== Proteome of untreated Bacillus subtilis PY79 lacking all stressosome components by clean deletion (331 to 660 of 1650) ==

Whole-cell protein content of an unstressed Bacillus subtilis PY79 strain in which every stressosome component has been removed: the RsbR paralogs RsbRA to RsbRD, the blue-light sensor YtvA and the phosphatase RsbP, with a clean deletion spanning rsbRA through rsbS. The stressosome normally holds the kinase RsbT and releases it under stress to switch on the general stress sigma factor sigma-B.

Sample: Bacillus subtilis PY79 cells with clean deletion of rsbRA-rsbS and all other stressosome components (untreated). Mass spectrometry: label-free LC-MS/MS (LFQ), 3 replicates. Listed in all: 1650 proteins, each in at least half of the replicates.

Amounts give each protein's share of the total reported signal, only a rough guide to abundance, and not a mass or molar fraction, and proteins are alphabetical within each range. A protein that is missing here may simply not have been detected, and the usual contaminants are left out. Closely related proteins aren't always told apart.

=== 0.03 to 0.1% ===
accA Acetyl-coenzyme A carboxylase carboxyl transferase subunit alpha
brxA Bacilliredoxin BrxA
brxB Bacilliredoxin BrxB
ccpA Catabolite control protein A
comA Transcriptional regulatory protein ComA
engB Probable GTP-binding protein EngB
fabZ 3-hydroxyacyl-[acyl-carrier-protein] dehydratase FabZ
fliF Flagellar M-ring protein
gltB Glutamate synthase [NADPH] small chain
glyQ Glycine--tRNA ligase alpha subunit
gmk Guanylate kinase
gntZ 6-phosphogluconate dehydrogenase, NAD(+)-dependent, decarboxylating
gsaB Glutamate-1-semialdehyde 2,1-aminomutase 2
gyrB DNA gyrase subunit B
hisS Histidine--tRNA ligase
iolS Aldo-keto reductase IolS
iscS2 Putative cysteine desulfurase IscS 2
ispG 4-hydroxy-3-methylbut-2-en-1-yl diphosphate synthase (flavodoxin)
katA Vegetative catalase
misCA Membrane protein insertase MisCA
mtlA PTS system mannitol-specific EIICB component
murD UDP-N-acetylmuramoylalanine--D-glutamate ligase
mutS DNA mismatch repair protein MutS
nrdF Ribonucleoside-diphosphate reductase subunit beta
panB 3-methyl-2-oxobutanoate hydroxymethyltransferase
pdxK Pyridoxine kinase
psd Phosphatidylserine decarboxylase proenzyme
radA DNA repair protein RadA
recG ATP-dependent DNA helicase RecG
relA GTP pyrophosphokinase
ribH 6,7-dimethyl-8-ribityllumazine synthase
ridA 2-iminobutanoate/2-iminopropanoate deaminase
sftA DNA translocase SftA
srfAB Surfactin synthase subunit 2
sucC Succinate--CoA ligase [ADP-forming] subunit beta
sucD Succinate--CoA ligase [ADP-forming] subunit alpha
tcyA L-cystine-binding protein TcyA
trhO tRNA uridine(34) hydroxylase
trmB tRNA (guanine-N(7)-)-methyltransferase
wapI Immunity protein WapI
whiA Probable cell division protein WhiA
yceE Uncharacterized protein YceE
yerC Uncharacterized protein YerC
yfmC Fe(3+)-citrate-binding protein YfmC
yhfQ Putative ABC transporter substrate-binding lipoprotein YhfQ
yobI Uncharacterized membrane protein YobI
yqiT Leucine dehydrogenase
yurT Uncharacterized protein YurT
yvfG Uncharacterized protein YvfG

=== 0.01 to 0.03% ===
ald Alanine dehydrogenase
alsT Amino-acid carrier protein AlsT
ampS Aminopeptidase AmpS
aroC Chorismate synthase
atpB ATP synthase subunit a
azoR1 FMN-dependent NADH:quinone oxidoreductase 1
bdbD Disulfide bond formation protein D
bdhA (R,R)-butanediol dehydrogenase
bdr Bacilliredoxin reductase Bdr
bfmBAB 2-oxoisovalerate dehydrogenase subunit beta
bfmBB Lipoamide acyltransferase component of branched-chain alpha-keto acid dehydrogenase complex
bfmBC Dihydrolipoyl dehydrogenase
bglA Aryl-phospho-beta-D-glucosidase BglA
chdC Coproheme decarboxylase
cheY Chemotaxis protein CheY
cinA Putative competence-damage inducible protein
citB Aconitate hydratase A
clpY ATP-dependent protease ATPase subunit ClpY
cpfC Coproporphyrin III ferrochelatase
cspD Cold shock protein CspD
cspR Putative tRNA (cytidine(34)-2'-O)-methyltransferase
cwlO Peptidoglycan DL-endopeptidase CwlO
cymR HTH-type transcriptional regulator CymR
cysK Cysteine synthase
dapB 4-hydroxy-tetrahydrodipicolinate reductase
dapF Diaminopimelate epimerase
dapX Probable N-acetyl-LL-diaminopimelate aminotransferase
defA Peptide deformylase 1
defB Peptide deformylase 2
dltD Protein DltD
dus1 Probable tRNA-dihydrouridine synthase 1
dus2 Probable tRNA-dihydrouridine synthase 2
dxr 1-deoxy-D-xylulose 5-phosphate reductoisomerase
efeM Iron uptake system component EfeM
era GTPase Era
est Carboxylesterase
ffh Signal recognition particle protein
fhuD Iron(3+)-hydroxamate-binding protein FhuD
flgG Flagellar basal-body rod protein FlgG
fmt Methionyl-tRNA formyltransferase
folB Dihydroneopterin aldolase
fruA PTS system fructose-specific EIIABC component
ftsE Cell division ATP-binding protein FtsE
ftsX Cell division protein FtsX
ftsY Signal recognition particle receptor FtsY
fur Ferric uptake regulation protein
galE UDP-glucose 4-epimerase
gapB Glyceraldehyde-3-phosphate dehydrogenase 2
glpF Glycerol uptake facilitator protein
glpT Glycerol-3-phosphate transporter
gltT Proton/sodium-glutamate symport protein
gpsA Glycerol-3-phosphate dehydrogenase [NAD(P)+]
gudB Cryptic catabolic NAD-specific glutamate dehydrogenase GudB
gyrA DNA gyrase subunit A
hemC Porphobilinogen deaminase
hemL Glutamate-1-semialdehyde 2,1-aminomutase
hit Protein hit
hom Homoserine dehydrogenase
hslO 33 kDa chaperonin
htpG Chaperone protein HtpG
htpX Protease HtpX homolog
ilvK Branched-chain-amino-acid aminotransferase 2
iolU scyllo-inositol 2-dehydrogenase (NADP(+)) IolU
ispE 4-diphosphocytidyl-2-C-methyl-D-erythritol kinase
ispF 2-C-methyl-D-erythritol 2,4-cyclodiphosphate synthase
lepA Elongation factor 4
lexA LexA repressor
ligA DNA ligase
lipL Octanoyl-[GcvH]:protein N-octanoyltransferase
lon1 Lon protease 1
lplJ Lipoate-protein ligase LplJ
lutB Lactate utilization protein B
lutC Lactate utilization protein C
manA Mannose-6-phosphate isomerase ManA
map Methionine aminopeptidase 1
mapB Methionine aminopeptidase 2
metN Methionine import ATP-binding protein MetN
minD Septum site-determining protein MinD
mleA NAD-dependent malic enzyme 1
mleN Malate-2H(+)/Na(+)-lactate antiporter
mnmA tRNA-specific 2-thiouridylase MnmA
mnmE tRNA modification GTPase MnmE
mnmG tRNA uridine 5-carboxymethylaminomethyl modification enzyme MnmG
mntA Manganese-binding lipoprotein MntA
mntB Manganese transport system ATP-binding protein MntB
mntR HTH-type transcriptional regulator MntR
mreC Cell shape-determining protein MreC
mtaB Threonylcarbamoyladenosine tRNA methylthiotransferase MtaB
mtrB Transcription attenuation protein MtrB
murF UDP-N-acetylmuramoyl-tripeptide--D-alanyl-D-alanine ligase
murG UDP-N-acetylglucosamine--N-acetylmuramyl-(pentapeptide) pyrophosphoryl-undecaprenol N-acetylglucosamine transferase
ndk Nucleoside diphosphate kinase
nfo Probable endonuclease 4
nfrA1 FMN reductase (NADPH)
nrnA Bifunctional oligoribonuclease and PAP phosphatase NrnA
nusB Transcription antitermination protein NusB
oppA Oligopeptide-binding protein OppA
opuAC Glycine betaine-binding protein OpuAC
panC Pantothenate synthetase
panD Aspartate 1-decarboxylase
parC DNA topoisomerase 4 subunit A
parE DNA topoisomerase 4 subunit B
pbpC Penicillin-binding protein 3
pcrA ATP-dependent DNA helicase PcrA
pdaC Peptidoglycan-N-acetylmuramic acid deacetylase PdaC
pdhI Pyruvate dehydrogenase inhibitor
pdxT Pyridoxal 5'-phosphate synthase subunit PdxT
pepF Oligopeptidase PepF
pepT Peptidase T
perR Peroxide operon regulator
phoE Uncharacterized phosphatase PhoE
pit Probable low-affinity inorganic phosphate transporter
pksR Polyketide synthase PksR
pncB Nicotinate phosphoribosyltransferase
ponA Penicillin-binding protein 1A/1B
ppsA Plipastatin synthase subunit A
proA Gamma-glutamyl phosphate reductase
pth Peptidyl-tRNA hydrolase
ptsA Phosphotransferase enzyme IIA component PtsA
purB Adenylosuccinate lyase
purC Phosphoribosylaminoimidazole-succinocarboxamide synthase
purU Formyltetrahydrofolate deformylase
pyc Pyruvate carboxylase
pyrR Bifunctional protein PyrR
queA S-adenosylmethionine:tRNA ribosyltransferase-isomerase
queC 7-cyano-7-deazaguanine synthase
queD 6-carboxy-5,6,7,8-tetrahydropterin synthase
queF NADPH-dependent 7-cyano-7-deazaguanine reductase
racE Glutamate racemase 1
rbsA Ribose import ATP-binding protein RbsA
rbsB Ribose import binding protein RbsB
rbsD D-ribose pyranase
rbsK Ribokinase
recX Regulatory protein RecX
resA Thiol-disulfide oxidoreductase ResA
resD Transcriptional regulatory protein ResD
rex Redox-sensing transcriptional repressor Rex
rimM Ribosome maturation factor RimM
rlbA Probable ribosome maturation protein RlbA
rlmN Probable dual-specificity RNA methyltransferase RlmN
rnmV Ribonuclease M5
rny Ribonuclease Y
rocA 1-pyrroline-5-carboxylate dehydrogenase
rocD Ornithine aminotransferase
rocF Arginase
rpe Ribulose-phosphate 3-epimerase
rqcP RQC P-site tRNA stabilizing factor
rsbV Anti-sigma-B factor antagonist
rsbW Serine-protein kinase RsbW
rsmA Ribosomal RNA small subunit methyltransferase A
rsmG Ribosomal RNA small subunit methyltransferase G
rsmH Ribosomal RNA small subunit methyltransferase H
ruvB Holliday junction branch migration complex subunit RuvB
sdaAA Probable L-serine dehydratase, alpha chain
sdhA Succinate dehydrogenase flavoprotein subunit
sdhB Succinate dehydrogenase iron-sulfur subunit
secDF Protein translocase subunit SecDF
secY Protein translocase subunit SecY
sepF Cell division protein SepF
serA D-3-phosphoglycerate dehydrogenase
speA Arginine decarboxylase
spoVG Putative septation protein SpoVG
srfAC Surfactin synthase subunit 3
sufA Uncharacterized protein SufA
swrC Swarming motility protein SwrC
tagE Poly(glycerol-phosphate) alpha-glucosyltransferase
tagF Teichoic acid poly(glycerol phosphate) polymerase
tagT Polyisoprenyl-teichoic acid--peptidoglycan teichoic acid transferase TagT
tagV Polyisoprenyl-teichoic acid--peptidoglycan teichoic acid transferase TagV
tgt Queuine tRNA-ribosyltransferase
thyA1 Thymidylate synthase 1
trhP1 tRNA hydroxylation protein P1
trhP2 tRNA hydroxylation protein P2
trmK tRNA (adenine(22)-N(1))-methyltransferase
trpS Tryptophan--tRNA ligase
udk Uridine kinase
ugtP Processive diacylglycerol beta-glucosyltransferase
wprA Cell wall-associated protease
xseB Exodeoxyribonuclease 7 small subunit
yaaN Uncharacterized protein YaaN
yabR Uncharacterized protein YabR
ybeY Endoribonuclease YbeY
ybxB Uncharacterized protein YbxB
yceH Uncharacterized protein YceH
yckB Probable ABC transporter extracellular-binding protein YckB
ycnE Putative monooxygenase YcnE
ycnL Uncharacterized protein YcnL
ycsE 5-amino-6-(5-phospho-D-ribitylamino)uracil phosphatase YcsE
ydgI Putative NAD(P)H nitroreductase YdgI
ydiO Type II methyltransferase M1.BsuMI
ydiP Type II methyltransferase M2.BsuMI
ydjF Phage shock protein A homolog
yebC Uncharacterized protein YebC
yerH Uncharacterized lipoprotein YerH
yetH Uncharacterized protein YetH
yfjO Uncharacterized RNA methyltransferase YfjO
yfkN Trifunctional nucleotide phosphoesterase protein YfkN
yfkO Putative NAD(P)H nitroreductase YfkO
yfmG Uncharacterized protein YfmG
yfmL Probable ATP-dependent RNA helicase YfmL
yfmM Uncharacterized ABC transporter ATP-binding protein YfmM
ygaF Peroxiredoxin Bcp
yhaM 3'-5' exoribonuclease YhaM
yhaQ Uncharacterized ABC transporter ATP-binding protein YhaQ
yhdP UPF0053 protein YhdP
yhfK Uncharacterized sugar epimerase YhfK
yitK Nucleotide-binding protein BSU11020
yitL Uncharacterized protein YitL
yitW Fe-S protein maturation auxiliary factor YitW
yjcG Putative phosphoesterase YjcG
ykhA Uncharacterized acyl-CoA thioester hydrolase YkhA
yknW Membrane protein YknW
ykrA Putative phosphatase YkrA
yktB UPF0637 protein YktB
ykuR N-acetyldiaminopimelate deacetylase
ykvY Putative dipeptidase YkvY
ykwC Uncharacterized oxidoreductase YkwC
yloV Protein YloV
ylxR Uncharacterized protein YlxR
ylyB Uncharacterized RNA pseudouridine synthase YlyB
ymaB Protein YmaB
ymaD Uncharacterized protein YmaD
ymdB 2',3'-cyclic-nucleotide 2'-phosphodiesterase
ymxG Uncharacterized zinc protease YmxG
yncF/yosS Deoxyuridine 5'-triphosphate nucleotidohydrolase YncF
yndB Uncharacterized protein YndB
ynzC UPF0291 protein YnzC
yodJ Putative carboxypeptidase YodJ
yojF Uncharacterized protein YojF
yojN Uncharacterized protein YojN
yojO Uncharacterized protein YojO
ypcP 5'-3' exonuclease
ypgR Uncharacterized protein YpgR
ypmA Uncharacterized protein YpmA
ypsC Putative RNA methyltransferase YpsC
ypuA Uncharacterized protein YpuA
yqeG Probable phosphatase YqeG
yqeH Uncharacterized protein YqeH
yqgX Probable metallo-hydrolase YqgX
yqiG Probable NADH-dependent flavin oxidoreductase YqiG
yqzD Uncharacterized protein YqzD
yraA Putative cysteine protease YraA
yrhD Uncharacterized protein YrhD
yrhE Putative formate dehydrogenase YrhE
yrhO Uncharacterized protein YrhO
yrrK Putative pre-16S rRNA nuclease
ysdC Putative aminopeptidase YsdC
yslB Uncharacterized protein YslB
ysnA dITP/XTP pyrophosphatase
ytcI Uncharacterized acyl--CoA ligase YtcI
ytkL UPF0173 metal-dependent hydrolase YtkL
ytkP Probable cysteine synthase
ytwF Putative sulfurtransferase YtwF
ytxH Uncharacterized protein YtxH
ytxK Uncharacterized protein YtxK
yuaE Uncharacterized protein YuaE
yubF Uncharacterized membrane protein YubF
yueH Uncharacterized protein YueH
yugG Uncharacterized HTH-type transcriptional regulator YugG
yugJ Probable NADH-dependent butanol dehydrogenase 1
yugK Probable NADH-dependent butanol dehydrogenase 2
yurQ Uncharacterized protein YurQ
yusU Uncharacterized protein YusU
yusV Probable siderophore transport system ATP-binding protein YusV
yutF 5'-nucleotidase YutF
yvcT Probable 2-ketogluconate reductase
yvdD LOG family protein YvdD
yvlB Uncharacterized protein YvlB
yvqK Corrinoid adenosyltransferase
yvrD Uncharacterized oxidoreductase YvrD
yvrG Sensor histidine kinase YvrG
ywhD Uncharacterized protein YwhD
ywlF Putative sugar phosphate isomerase YwlF
ywnC Uncharacterized protein YwnC
ywrO General stress protein 14
ywzC UPF0741 protein YwzC
yxaI Uncharacterized protein YxaI
yxeB Iron(3+)-hydroxamate-binding protein YxeB
yxeH Putative phosphatase YxeH
yybJ Uncharacterized ABC transporter ATP-binding protein YybJ
yydD Uncharacterized protein YydD